Bacteroides thetaiotaomicron BT_3905 – Putative alkaline protease aprF [Q8A0W6]

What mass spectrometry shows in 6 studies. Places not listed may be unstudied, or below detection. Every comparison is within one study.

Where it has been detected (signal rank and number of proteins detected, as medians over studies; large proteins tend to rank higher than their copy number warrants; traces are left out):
* cultured cells — rank 980 of 1900 (4 studies, 430 to 1200)
* cultured cells (Bacteroides thetaiotaomicron with Agathobacter rectalis) — rank 1300 of 2000 (1 study)

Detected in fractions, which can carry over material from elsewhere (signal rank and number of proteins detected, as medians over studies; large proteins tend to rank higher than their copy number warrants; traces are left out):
* cultured cells, membranes — rank 650 of 3200 (1 study)

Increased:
* egg-white protein vs glucose as sole carbon source [Bacteroides thetaiotaomicron VPI-5482 cultures in minimal medium]: 2.5× (n=3)
* mucin vs glucose as sole carbon source [Bacteroides thetaiotaomicron VPI-5482 cultures in minimal medium]: 4.3× (n=3)
* soy protein vs glucose as sole carbon source [Bacteroides thetaiotaomicron VPI-5482 cultures in minimal medium]: 4.2× (n=3)
* yeast protein vs glucose as sole carbon source [Bacteroides thetaiotaomicron VPI-5482 cultures in minimal medium]: 4.7× (n=3)
* glucose-6-phosphate dehydrogenase (BT1221) deletion vs wild type [outer membrane vesicles from cultures of Bacteroides thetaiotaomicron VPI-5482]: 2× (n=5)

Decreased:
* egg-white protein vs yeast protein as sole carbon source [Bacteroides thetaiotaomicron VPI-5482 cultures in minimal medium]: 1.8× (n=4)